# Aldehyde dehydrogenase (ALDH3B2), Gallus gallus

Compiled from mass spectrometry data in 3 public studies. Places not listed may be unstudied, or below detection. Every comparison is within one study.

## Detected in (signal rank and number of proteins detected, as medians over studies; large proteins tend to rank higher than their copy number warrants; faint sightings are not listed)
- bursa of Fabricius (Gallus gallus with Reticuloendotheliosis virus) [no. 2200 of 5600 (1 study)]

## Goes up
- day 6 vs day 1 of chondrogenic culture — chondrogenic micromass cultures from chicken embryonic limb bud chondroprogenitor cells — quantified only in Day 6 (n=3)

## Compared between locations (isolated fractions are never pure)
- migrasomes (collagen) vs cell body — Gallus gallus embryo cells — 2.5× higher (n=3)
- migrasomes (trypsin) vs cell body — Gallus gallus embryo cells — 2.2× higher (n=2)